## NP_001172101.1, ubiquinol-cytochrome c reductase binding protein, Sus scrofa

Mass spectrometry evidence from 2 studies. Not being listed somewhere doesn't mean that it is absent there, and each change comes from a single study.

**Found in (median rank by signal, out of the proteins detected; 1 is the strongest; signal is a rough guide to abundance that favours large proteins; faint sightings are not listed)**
* heart: #50 of 1300 (2 studies, 44 to 55)
* skeletal muscle (thigh): #340 of 1700 (1 study)
* skeletal muscle (upper arm): #340 of 1600 (1 study)
* skeletal muscle: #410 of 1800 (2 studies, 260 to 550)
* triceps brachii muscle: #380 of 950 (1 study)
* biceps femoris muscle: #430 of 910 (1 study)

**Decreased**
* skeletal muscle of domestic pigs | DMD exon 52 deletion vs wild type, younger than 1 week | 1.6× (n=4)